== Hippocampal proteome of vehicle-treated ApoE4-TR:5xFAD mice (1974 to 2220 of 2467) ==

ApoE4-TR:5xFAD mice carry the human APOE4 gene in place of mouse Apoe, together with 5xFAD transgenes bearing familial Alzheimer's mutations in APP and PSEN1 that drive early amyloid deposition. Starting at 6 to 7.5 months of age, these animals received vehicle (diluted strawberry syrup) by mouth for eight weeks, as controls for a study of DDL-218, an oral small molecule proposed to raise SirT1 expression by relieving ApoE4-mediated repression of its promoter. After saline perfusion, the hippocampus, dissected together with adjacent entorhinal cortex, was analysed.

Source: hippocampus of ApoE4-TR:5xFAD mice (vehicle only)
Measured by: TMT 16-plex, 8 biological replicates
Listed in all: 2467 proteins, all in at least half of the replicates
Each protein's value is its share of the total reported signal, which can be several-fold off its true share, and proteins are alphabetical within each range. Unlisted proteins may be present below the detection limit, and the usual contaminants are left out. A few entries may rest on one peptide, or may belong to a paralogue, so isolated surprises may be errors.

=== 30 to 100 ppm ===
symbol,accession,protein_name
Abcb10,Q9JI39,"ATP-binding cassette sub-family B member 10, mitochondrial"
Abcf2,Q99LE6,ATP-binding cassette sub-family F member 2
Acads,Q07417,"Short-chain specific acyl-CoA dehydrogenase, mitochondrial"
Acan,Q61282,Aggrecan core protein
Adgrl1,E9Q3V9,"Isoform of Q80TR1, Adhesion G protein-coupled receptor L1"
Adgrl2,Q8JZZ7,Adhesion G protein-coupled receptor L2
Ado,Q6PDY2,2-aminoethanethiol dioxygenase
Adss1,P28650,Adenylosuccinate synthetase isozyme 1
Anln,Q8K298,Anillin
Ap1s1,P61967,AP-1 complex subunit sigma-1A
Apba1,B2RUJ5,Amyloid-beta A4 precursor protein-binding family A member 1
Aprt,P08030,Adenine phosphoribosyltransferase
Arglu1,Q3UL36,Arginine and glutamate-rich protein 1
Arhgef7,Q9ES28,Rho guanine nucleotide exchange factor 7
Atad1,Q9D5T0,Outer mitochondrial transmembrane helix translocase
Atl3,Q91YH5,Atlastin-3
Atp5f1d,Q9D3D9,"ATP synthase F(1) complex subunit delta, mitochondrial"
Cadps2,E9Q835,"Isoform of Q8BYR5, Calcium-dependent secretion activator 2"
Cat,P24270,Catalase
Ccdc22,Q9JIG7,Coiled-coil domain-containing protein 22
Cdc42,P60766,Cell division control protein 42 homolog
Celf4,Q7TSY6,CUGBP Elav-like family member 4
Chmp3,Q9CQ10,Charged multivesicular body protein 3
Chordc1,Q9D1P4,Cysteine and histidine-rich domain-containing protein 1
Cisd3,B1AR13,"CDGSH iron-sulfur domain-containing protein 3, mitochondrial"
Coq9,Q8K1Z0,"Ubiquinone biosynthesis protein COQ9, mitochondrial"
Cpox,P36552,"Oxygen-dependent coproporphyrinogen-III oxidase, mitochondrial"
Crkl,P47941,Crk-like protein
Ctsa,G3X8T3,"Isoform of P16675, Carboxypeptidase"
Daam1,Q8BPM0,Disheveled-associated activator of morphogenesis 1
Dad1,P61804,Dolichyl-diphosphooligosaccharide--protein glycosyltransferase subunit DAD1
Dcps,Q9DAR7,m7GpppX diphosphatase
Ddx6,P54823,Probable ATP-dependent RNA helicase DDX6
Dlgap1,Q9D415,Disks large-associated protein 1
Dnajc13,D4AFX7,DnaJ heat shock protein family (Hsp40) member C13
Eif3e,P60229,Eukaryotic translation initiation factor 3 subunit E
Ephx2,P34914,Bifunctional epoxide hydrolase 2
Exoc3,Q6KAR6,Exocyst complex component 3
Fbl,P35550,rRNA 2'-O-methyltransferase fibrillarin
Flii,Q9JJ28,Protein flightless-1 homolog
Flnb,Q80X90,Filamin-B
Fuom,F6SJM7,"Isoform of Q8R2K1, Fucose mutarotase"
Gale,Q8R059,UDP-glucose 4-epimerase
Gapvd1,Q6PAR5,GTPase-activating protein and VPS9 domain-containing protein 1
Gart,Q64737,Trifunctional purine biosynthetic protein adenosine-3
Ggct,Q9D7X8,Gamma-glutamylcyclotransferase
Gja1,P23242,Gap junction alpha-1 protein
Gmppb,Q8BTZ7,Mannose-1-phosphate guanylyltransferase catalytic subunit beta
Gnb2,E9QKR0,"Isoform of P62880, Guanine nucleotide-binding protein G(I)/G(S)/G(T) subunit beta-2"
Gpm6b,A2AEG6,"Isoform of P35803, Glycoprotein m6b, isoform CRA_g"
Gria3,Q9Z2W9,Glutamate receptor 3
Gys1,Q9Z1E4,"Glycogen [starch] synthase, muscle"
Hint2,Q9D0S9,Adenosine 5'-monophosphoramidase HINT2
Hsd17b8,P50171,(3R)-3-hydroxyacyl-CoA dehydrogenase
Iqgap1,Q9JKF1,Ras GTPase-activating-like protein IQGAP1
Iscu,D3Z7W0,"Isoform of Q9D7P6, Iron-sulfur cluster assembly enzyme ISCU, mitochondrial"
Kcna4,Q61423,Potassium voltage-gated channel subfamily A member 4
Kifap3,P70188,Kinesin-associated protein 3
Mbd3,Q9Z2D8,Methyl-CpG-binding domain protein 3
Me2,Q99KE1,"NAD-dependent malic enzyme, mitochondrial"
Metap1,Q8BP48,Methionine aminopeptidase 1
Mff,E0CYB9,"Isoform of Q6PCP5, Mitochondrial fission factor"
Mfsd6,F6U3S2,"Isoform of Q8CBH5, Major facilitator superfamily domain-containing protein 6"
Mgst3,Q9CPU4,"Glutathione S-transferase 3, mitochondrial"
Mlec,Q6ZQI3,Malectin
Mrpl11,Q9CQF0,Large ribosomal subunit protein uL11m
Mtfr1l,Q9CWE0,Mitochondrial fission regulator 1-like
Mtmr7,Q9Z2C9,Phosphatidylinositol-3-phosphate phosphatase MTMR7
Naprt,Q8CC86,Nicotinate phosphoribosyltransferase
Ncln,Q8VCM8,BOS complex subunit NCLN
Ndel1,Q9ERR1,Nuclear distribution protein nudE-like 1
Nmral1,Q8K2T1,NmrA-like family domain-containing protein 1
Nop58,Q6DFW4,Nucleolar protein 58
Nrbp1,D3YUV1,"Isoform of Q99J45, Nuclear receptor-binding protein"
Nrd1,A2A9Q2,"Isoform of Q8BHG1, Nardilysin, N-arginine dibasic convertase, NRD convertase 1"
Nt5c2,E9Q9M1,"Isoform of Q3V1L4, Cytosolic purine 5'-nucleotidase"
Nt5c3b,Q3UFY7,7-methylguanosine phosphate-specific 5'-nucleotidase
Ntng1,F8WJ48,"Isoform of Q8R4G0, Netrin-G1"
Nudc,O35685,Nuclear migration protein nudC
Nudt9,Q8BVU5,"ADP-ribose pyrophosphatase, mitochondrial"
Nup98,A0A1B0GSX7,"Isoform of Q6PFD9, Nuclear pore complex protein Nup98-Nup96"
Pcsk1n,Q9QXV0,ProSAAS
Pcyox1l,Q8C7K6,Prenylcysteine oxidase 1-like
Pdcd10,Q8VE70,Programmed cell death protein 10
Pdxdc1,A0A0R4J034,"Isoform of Q99K01, MCG129810, isoform CRA_c"
Pmpca,Q9DC61,Mitochondrial-processing peptidase subunit alpha
Pomgnt2,Q8BW41,"Protein O-linked-mannose beta-1,4-N-acetylglucosaminyltransferase 2"
Prkar1a,Q9DBC7,cAMP-dependent protein kinase type I-alpha regulatory subunit
Prrt1,O35449,Proline-rich transmembrane protein 1
Prrt3,A0A0N4SVB5,"Isoform of Q6PE13, Proline-rich transmembrane protein 3"
Psmb7,P70195,Proteasome subunit beta type-7
Qars1,Q8BML9,Glutamine--tRNA ligase
Qki,Q9QYS9,KH domain-containing RNA-binding protein QKI
Rab39a,Q8BHD0,Ras-related protein Rab-39A
Rab8a,P55258,Ras-related protein Rab-8A
Rab9,A2AFP5,"Isoform of Q9R0M6, RAB9, member RAS oncogene family"
Rabep1,O35551,Rab GTPase-binding effector protein 1
Rabgap1l,A6H6A9,Rab GTPase-activating protein 1-like
Rasgrp2,Q9QUG9,RAS guanyl-releasing protein 2
Rbmx,Q9WV02,"RNA-binding motif protein, X chromosome"
Reep1,A0A1D5RLF1,"Isoform of Q8BGH4, Receptor expression-enhancing protein"
Relch,E9QM90,"Isoform of Q148V7, RAB11-binding protein RELCH"
Rps5,P97461,Small ribosomal subunit protein uS7
Rundc3a,O08576,RUN domain-containing protein 3A
Shisa6,Q3UH99,Protein shisa-6
Slc7a8,Q9QXW9,Large neutral amino acids transporter small subunit 2
Snrpe,P62305,Small nuclear ribonucleoprotein E
Snx15,Q91WE1,Sorting nexin-15
Sparcl1,P70663,SPARC-like protein 1
Srpk2,A0A0R4J124,"Isoform of O54781, SRSF protein kinase 2"
Srsf1,H7BX95,"Isoform of Q6PDM2, Serine/arginine-rich-splicing factor 1"
Stk24,Q99KH8,Serine/threonine-protein kinase 24
Strbp,Q91WM1,Spermatid perinuclear RNA-binding protein
Tars2,Q3UQ84,"Threonine--tRNA ligase, mitochondrial"
Tars3,Q8BLY2,"Threonine--tRNA ligase 2, cytoplasmic"
Tbc1d17,Q8BYH7,TBC1 domain family member 17
Tecr,Q52L67,"Isoform of Q9CY27, Gpsn2 protein"
Tjp1,P39447,Tight junction protein 1
Tmem160,Q9D938,Transmembrane protein 160
Tmem201,A2A8U2,Transmembrane protein 201
Tnfrsf21,Q9EPU5,Tumor necrosis factor receptor superfamily member 21
Tnpo3,Q6P2B1,Transportin-3
Tomm34,Q9CYG7,Mitochondrial import receptor subunit TOM34
Txndc5,Q91W90,Thioredoxin domain-containing protein 5
Txnrd1,Q9JMH6,"Thioredoxin reductase 1, cytoplasmic"
Vps41,Q5KU39,Vacuolar protein sorting-associated protein 41 homolog
Wdr11,G5E8J3,"Isoform of Q8K1X1, Bromodomain and WD repeat domain containing 2, isoform CRA_a"
Wdr44,Q6NVE8,WD repeat-containing protein 44
Xpot,Q9CRT8,Exportin-T

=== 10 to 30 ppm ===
gene_name,accession,name
Acss2,A2AQN4,"Isoform of Q9QXG4, Acetyl-coenzyme A synthetase, cytoplasmic"
Acy1,A0A0R4J050,"Isoform of Q99JW2, Aminoacylase-1"
Adam11,Q7TQG7,"Isoform of Q9R1V4, A disintegrin and metallopeptidase domain 11, isoform CRA_a"
Adam23,Q9R1V7,Disintegrin and metalloproteinase domain-containing protein 23
Aldh1b1,Q9CZS1,"Aldehyde dehydrogenase X, mitochondrial"
Ap1m1,P35585,AP-1 complex subunit mu-1
Arhgap44,Q5SSM3,Rho GTPase-activating protein 44
Arl2,Q9D0J4,ADP-ribosylation factor-like protein 2
Armc8,G3X920,"Isoform of Q9DBR3, Armadillo repeat containing 8, isoform CRA_b"
Arsa,P50428,Arylsulfatase A
Bcar1,Q61140,Breast cancer anti-estrogen resistance protein 1
Bcas2,Q9D287,Pre-mRNA-splicing factor SPF27
Bclaf1,Q8K019,Bcl-2-associated transcription factor 1
C1qa,P98086,Complement C1q subcomponent subunit A
Carmil2,S0DHL8,"Isoform of Q3V3V9, Capping protein, Arp2/3 and myosin-I linker protein 2"
Ccdc136,E9QP94,"Isoform of Q3TVA9, Coiled-coil domain-containing protein 136"
Ccdc47,Q9D024,PAT complex subunit CCDC47
Commd3,Q63829,COMM domain-containing protein 3
Copb1,Q9JIF7,Coatomer subunit beta
Cpm,Q80V42,Carboxypeptidase M
Cttnbp2,B9EJA2,Cortactin-binding protein 2
Ddx46,Q569Z5,Probable ATP-dependent RNA helicase DDX46
Dhrs7b,Q99J47,Dehydrogenase/reductase SDR family member 7B
Dhx30,Q99PU8,ATP-dependent RNA helicase DHX30
Drg1,P32233,Developmentally-regulated GTP-binding protein 1
Ecpas,Q6PDI5,Proteasome adapter and scaffold protein ECM29
Ehd4,Q9EQP2,EH domain-containing protein 4
Eif2b4,D3Z780,"Isoform of Q61749, Translation initiation factor eIF-2B subunit delta"
Eif3f,Q9DCH4,Eukaryotic translation initiation factor 3 subunit F
Eri3,Q8C460,ERI1 exoribonuclease 3
Ermp1,Q3UVK0,Endoplasmic reticulum metallopeptidase 1
Fads2,Q9Z0R9,Acyl-CoA 6-desaturase
Fam177a1,Q8BR63,Protein FAM177A1
Fam98b,Q80VD1,Protein FAM98B
Fbxo22,Q78JE5,F-box only protein 22
Fsd1l,Q8BYN5,FSD1-like protein
Gabbr1,Q9WV18,Gamma-aminobutyric acid type B receptor subunit 1
Galk1,Q9R0N0,Galactokinase
Gdpgp1,Q3TLS3,GDP-D-glucose phosphorylase 1
Gm2a,Q60648,Ganglioside GM2 activator
Gm43738,A0A0G2JEA5,Predicted gene 43738
Gna12,P27600,Guanine nucleotide-binding protein subunit alpha-12
Gng3,P63216,Guanine nucleotide-binding protein G(I)/G(S)/G(O) subunit gamma-3
Gripap1,A2AEW8,"Isoform of Q8VD04, GRIP1-associated protein 1"
Hdac6,Q9Z2V5,Protein deacetylase HDAC6
Hid1,Q8R1F6,Protein HID1
Hip1r,Q9JKY5,Huntingtin-interacting protein 1-related protein
Ipo5,Q8BKC5,Importin-5
Ipo9,Q91YE6,Importin-9
Iqsec2,E9QAD8,"Isoform of Q5DU25, IQ motif and SEC7 domain-containing protein 2"
Kcnq2,B7ZBV9,"Isoform of Q9Z351, Potassium voltage-gated channel subfamily KQT member 2"
Khdrbs3,Q9R226,"KH domain-containing, RNA-binding, signal transduction-associated protein 3"
Kpna3,O35344,Importin subunit alpha-4
L2hgdh,Q91YP0,"L-2-hydroxyglutarate dehydrogenase, mitochondrial"
Lamp1,P11438,Lysosome-associated membrane glycoprotein 1
Lman1,Q9D0F3,Protein ERGIC-53
Lsm4,Q9CY46,"Isoform of Q9QXA5, U6 snRNA-associated Sm-like protein LSm4"
Macrod2,Q3UYG8,ADP-ribose glycohydrolase MACROD2
Matk,P41242,Megakaryocyte-associated tyrosine-protein kinase
Mbnl2,A0A2K6EDM5,"Isoform of Q8C181, Muscleblind-like protein 2"
Mcat,Q8R3F5,"Malonyl-CoA-acyl carrier protein transacylase, mitochondrial"
Mfge8,P21956,Lactadherin
Mkln1,O89050,Muskelin
Mlf2,Q99KX1,Myeloid leukemia factor 2
Mrpl39,Q9JKF7,Large ribosomal subunit protein mL39
Mrps17,Q9CQE3,Small ribosomal subunit protein uS17m
Myg1,Q9JK81,MYG1 exonuclease
Nae1,Q8VBW6,NEDD8-activating enzyme E1 regulatory subunit
Naxd,K3W4M4,"Isoform of Q9CZ42, ATP-dependent (S)-NAD(P)H-hydrate dehydratase"
Ncstn,P57716,Nicastrin
Ndufc2,Q9CQ54,NADH dehydrogenase [ubiquinone] 1 subunit C2
Nme3,Q9WV85,Nucleoside diphosphate kinase 3
Nt5c3a,Q9D020,Cytosolic 5'-nucleotidase 3A
Nudcd1,Q6PIP5,NudC domain-containing protein 1
Nudt2,P56380,Bis(5'-nucleosyl)-tetraphosphatase [asymmetrical]
Osbp,Q3B7Z2,Oxysterol-binding protein 1
Parp1,Q921K2,"Isoform of P11103, Poly"
Pfdn6,Q03958,Prefoldin subunit 6
Phactr1,Q2M3X8,Phosphatase and actin regulator 1
Phf5a,P83870,PHD finger-like domain-containing protein 5A
Ppm1f,Q8CGA0,Protein phosphatase 1F
Psip1,Q99JF8,PC4 and SFRS1-interacting protein
Psmd14,O35593,26S proteasome non-ATPase regulatory subunit 14
Rab15,Q3TYH2,"Isoform of Q8K386, Ras-related protein Rab-15"
Rap2a,Q80ZJ1,Ras-related protein Rap-2a
Reep2,Q8VCD6,Receptor expression-enhancing protein 2
Rpl32,P62911,Large ribosomal subunit protein eL32
Rpl36a-ps1,A0A2I3BPG9,
Rps6ka1,F6Q8A4,"Isoform of P18653, Ribosomal protein S6 kinase alpha-1"
S100a5,P63084,Protein S100-A5
Serbp1,Q9CY58,SERPINE1 mRNA-binding protein 1
Serpinb1a,Q9D154,Leukocyte elastase inhibitor A
Slc12a6,Q924N4,Solute carrier family 12 member 6
Slc25a31,Q3V132,ADP/ATP translocase 4
Slc6a17,Q8BJI1,Sodium-dependent neutral amino acid transporter SLC6A17
Slmap,Q3URD3,Sarcolemmal membrane-associated protein
Snf8,Q9CZ28,Vacuolar-sorting protein SNF8
Sntb2,B7ZNU9,"Isoform of Q61235, Beta-2-syntrophin"
Snx6,Q6P8X1,Sorting nexin-6
Ssr4,Q9D8L3,"Isoform of Q62186, Signal sequence receptor, delta"
Stk39,Q9Z1W9,STE20/SPS1-related proline-alanine-rich protein kinase
Stx6,Q9JKK1,Syntaxin-6
Sumo2,P61957,Small ubiquitin-related modifier 2
Syap1,Q9D5V6,Synapse-associated protein 1
Syn3,Q8JZP2,Synapsin-3
Tbc1d22a,Q8R5A6,TBC1 domain family member 22A
Tbcc,A0A0R4J0M1,"Isoform of Q8VCN9, Tubulin-specific Chaperone C"
Tbcd,Q8BYA0,Tubulin-specific chaperone D
Them6,Q80ZW2,Protein THEM6
Tmem126a,Q9D8Y1,Transmembrane protein 126A
Tnpo1,Q8BFY9,Transportin-1
Top1,Q04750,DNA topoisomerase 1
Tpr,F6ZDS4,Nucleoprotein TPR
Trappc9,Q3U0M1,Trafficking protein particle complex subunit 9
Ttpal,Q9D3D0,Alpha-tocopherol transfer protein-like
Tubgcp3,P58854,Gamma-tubulin complex component 3
Ube2k,P61087,Ubiquitin-conjugating enzyme E2 K
Usp9y,F8VPU6,Ubiquitin carboxyl-terminal hydrolase 9Y